**Bgn, Biglycan in Rattus norvegicus**

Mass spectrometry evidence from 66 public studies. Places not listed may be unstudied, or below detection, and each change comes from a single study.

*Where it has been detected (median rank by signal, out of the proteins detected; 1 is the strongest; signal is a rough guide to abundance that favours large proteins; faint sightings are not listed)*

• biotube graft	no. 28 of 1600 (1 study)
• cochlea	no. 65 of 2000 (1 study)
• tendon	no. 31 of 220 (1 study)
• lung	no. 220 of 5100 (3 studies, 170 to 440)
• periodontal ligament	no. 52 of 190 (1 study)
• bone marrow mesenchymal stromal cells	no. 320 of 7300 (1 study)
• cardiac fibroblasts	no. 230 of 2800 (1 study)
• cardiomyocyte-neuron co-culture	no. 270 of 2500 (1 study)
• ovary	no. 320 of 2400 (1 study)
• colon	no. 270 of 1800 (1 study)
• skin	no. 190 of 780 (1 study)
• C6 cells	no. 310 of 1300 (1 study)
• spleen	no. 470 of 2600 (1 study)
• skeletal muscle	no. 470 of 2600 (2 studies, 270 to 670)
• heart	no. 680 of 4000 (11 studies, middle half 590 to 970)
• heart ventricle	no. 540 of 2100 (1 study)
• urine	no. 520 of 1900 (1 study)
• right ventricle	no. 680 of 3200 (2 studies, 280 to 1100)
• astrocytes	no. 740 of 3700 (1 study)
• muscle	no. 480 of 1400 (1 study)
• testis	no. 750 of 3000 (4 studies, 360 to 930)
• glomerulus	no. 1100 of 6200 (1 study)
• right atrium	no. 1200 of 5700 (1 study)
• kidney	no. 1000 of 4000 (6 studies, 770 to 1700)
• left atrium	no. 1200 of 5600 (1 study)
• cerebrospinal fluid	no. 520 of 990 (1 study)
• submandibular gland	no. 1200 of 4700 (1 study)
• atrial cardiomyocytes	no. 1100 of 4400 (1 study)
• heart left ventricle	no. 990 of 3300 (4 studies, 870 to 1300)
• frontal cortex	no. 1800 of 6700 (1 study)
• left ventricle	no. 1800 of 5400 (1 study)
• liver	no. 1400 of 3300 (9 studies, middle half 1300 to 1400)
• neurointermediate lobe of pituitary	no. 2100 of 7400 (2 studies)
• spinal cord	no. 1700 of 4600 (2 studies, 1500 to 1900)
• prostate	no. 1700 of 3900 (1 study)
• cardiomyocytes	no. 1700 of 3500 (4 studies, 780 to 2700)
• trigeminal ganglion	no. 2000 of 4800 (1 study)
• lateral septum	no. 2200 of 3800 (1 study)
• kidney tubules	no. 2900 of 5900 (1 study)
• hippocampus	no. 4900 of 8500 (2 studies, 4800 to 4900)
• primitive heart tube	no. 4600 of 7100 (1 study)

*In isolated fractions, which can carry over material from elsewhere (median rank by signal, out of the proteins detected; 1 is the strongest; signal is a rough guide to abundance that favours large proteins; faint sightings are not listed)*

• C6 cells, culture medium	no. 3 of 630 (1 study)
• neonatal ventricular myocytes, culture medium	no. 4 of 620 (1 study)
• spleen, extracellular matrix extract	no. 75 of 480 (1 study)
• NCI-H358 cells in decellularized lung scaffold, extracellular matrix extract (Homo sapiens with Rattus norvegicus)	no. 480 of 3000 (1 study)
• L6 myoblasts, membranes	no. 770 of 6200 (1 study)
• right ventricle, mitochondria	no. 650 of 2500 (1 study)

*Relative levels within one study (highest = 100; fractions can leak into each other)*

• right ventricle 100, right atrium 89, left atrium 76, left ventricle 44
• lung 100, testis 62, spleen 39, heart 33, down to brain 2
• lung 100, skeletal muscle 73, testis 24, kidney 19
• tumor cell spheroids 100, microvascular fragment spheroids 45, angiotumoroids 23

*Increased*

• heart tissue of rats | myocardial infarction vs sham operation, 15 days after operation | 9.5× (n=3)
• heart tissue of rats | 15 days vs day of myocardial infarction, untreated | quantified only in MI day 15 (n=3)
• neonatal rat ventricular myocytes in culture | Tbx18 transduction vs GFP transduction | 2× (n=5)

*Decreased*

• angiotumoroids of primary rat breast tumor cells co-cultured with adipose-derived microvascular fragments in low-attachment culture vs spheroids of primary rat breast tumor cells grown in low-attachment culture | angiotumoroid (tumor cells plus microvascular fragments) vs tumor cell spheroid | 3.4× (n=4)
• angiotumoroids of primary rat breast tumor cells co-cultured with adipose-derived microvascular fragments in low-attachment culture vs spheroids of rat adipose-derived microvascular fragments grown in low-attachment culture | angiotumoroid (tumor cells plus microvascular fragments) vs microvascular fragment spheroid | 1.8× (n=4)
• precision-cut liver slices from adult Wistar rats cultured ex vivo | collagenase (24 h) vs untreated | 3.1× (n=3)
• precision-cut liver slices from adult Wistar rats cultured ex vivo | collagenase plus benzonase (24 h) vs untreated | 3.1× (n=3)

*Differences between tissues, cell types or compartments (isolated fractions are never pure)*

• Rattus norvegicus | cardiac fibroblasts vs cardiomyocytes | 4.1× higher (n=3)
• Rattus norvegicus | kidney vs lung | 4× lower (n=8, technical repeats)
• Rattus norvegicus | kidney vs liver | 1.8× higher (n=3)
• Rattus norvegicus | tubules vs glomeruli, after ex vivo perifusion | 8× lower (n=3)
• heart tissue of rats | left atrium vs left ventricle | 1.7× higher (n=3)
• Rattus norvegicus | liver vs brain | 4.8× higher (n=8, technical repeats)
• Rattus norvegicus | lung vs kidney | 5× higher (n=4)
• Rattus norvegicus | skeletal muscle vs liver, both fresh frozen | 6.4× higher (n=4)
• Rattus norvegicus | leg muscle vs kidney | 4.1× higher (n=4)
• Rattus norvegicus | testis vs liver, both fresh frozen | 3.3× higher (n=4)